# Integrator complex subunit 1 (IntS1) in Drosophila melanogaster [Q9W1C5]

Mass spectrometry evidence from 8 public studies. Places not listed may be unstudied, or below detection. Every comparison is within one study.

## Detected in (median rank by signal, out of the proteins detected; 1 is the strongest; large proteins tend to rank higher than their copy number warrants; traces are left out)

S2R+ cells	#1100 of 4200 (1 study)
preblastoderm embryo extract	#1700 of 2500 (1 study)
prepupa	#3600 of 6900 (1 study)

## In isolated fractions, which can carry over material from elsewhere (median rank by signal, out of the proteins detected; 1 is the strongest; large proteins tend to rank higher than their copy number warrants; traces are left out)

embryo, nuclear matrix	#340 of 1300 (1 study)
embryo, nucleus	#860 of 3600 (1 study)

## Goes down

P. entomophila infection (16 h) vs uninfected, in dissected guts of adult female Drosophila melanogaster: 1.7× (n=5)

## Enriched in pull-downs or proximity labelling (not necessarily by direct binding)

NTAP-Ph pull-down vs mock pull-down, in anti-protein A pull-downs from cryo-milled Drosophila melanogaster embryos: 4× (n=3)
FLAG-dIntS13 wild-type pull-down vs naive cells pull-down, in anti-FLAG pull-downs from nuclear extracts of Drosophila S2 cells: 43× (n=3)